**PC O-18:2_22:4**

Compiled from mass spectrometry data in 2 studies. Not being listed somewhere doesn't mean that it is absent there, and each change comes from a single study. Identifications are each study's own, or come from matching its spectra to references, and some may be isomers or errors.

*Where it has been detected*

- PANC-1 cells (Homo sapiens) | 1 study
- bone marrow-derived macrophages (Mus musculus) | 1 study

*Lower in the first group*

- LPS plus IFNγ vs untreated [bone marrow-derived macrophages from mice]: 2.2-fold (n=4)